== Akkermansia muciniphila Response regulator receiver protein (Amuc_0857) [B2UQF5] ==

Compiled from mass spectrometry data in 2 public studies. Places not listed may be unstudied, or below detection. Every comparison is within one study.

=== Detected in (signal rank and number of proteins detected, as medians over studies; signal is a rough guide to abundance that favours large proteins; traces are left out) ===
* feces (Mus musculus with Bacteroides caecimuris with Akkermansia muciniphila)	rank 2400 of 3900 (1 study)

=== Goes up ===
* added Akkermansia muciniphila vs Bacteroides caecimuris alone, in Hsp60-deleted mice — feces of gnotobiotic mice colonized with Bacteroides caecimuris — quantified only in Hsp60 deletion, +Akkermansia (n=6)

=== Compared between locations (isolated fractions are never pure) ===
* extracellular vesicles vs EV-free supernatant — secreted fractions of Akkermansia muciniphila culture medium — quantified only in EV-free supernatant (n=3)